Felis catus DAD1 – Dolichyl-diphosphooligosaccharide--protein glycosyltransferase subunit DAD1

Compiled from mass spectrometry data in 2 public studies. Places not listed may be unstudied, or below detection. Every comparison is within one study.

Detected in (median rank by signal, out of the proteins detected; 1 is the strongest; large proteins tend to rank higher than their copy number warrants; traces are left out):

connective tissue  #620 of 1800 (1 study)
skeletal muscle  #1300 of 2100 (1 study)
renal cortex  #1600 of 2600 (1 study)